CELE_M01B12.4 (Ensconsin) in Caenorhabditis elegans

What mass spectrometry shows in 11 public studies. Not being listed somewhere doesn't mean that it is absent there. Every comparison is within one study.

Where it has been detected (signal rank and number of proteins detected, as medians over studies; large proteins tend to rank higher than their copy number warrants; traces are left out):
- young adult — #840 of 5400 (1 study)
- whole animal — #2800 of 5500 (2 studies, 2400 to 3200)
- whole body — #2800 of 5100 (3 studies, 2400 to 3200)
- whole organism — #2900 of 4800 (4 studies, 2200 to 3500)

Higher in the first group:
- added Hsp17 vs no added chaperone — soluble fraction of lysate from non-synchronized hsp-17 deletion Caenorhabditis elegans heated at 37 °C — 1.6x (n=4)
- added Sip1 vs no added chaperone — soluble fraction of lysate from non-synchronized hsp-17 deletion Caenorhabditis elegans heated at 37 °C — 1.8x (n=4)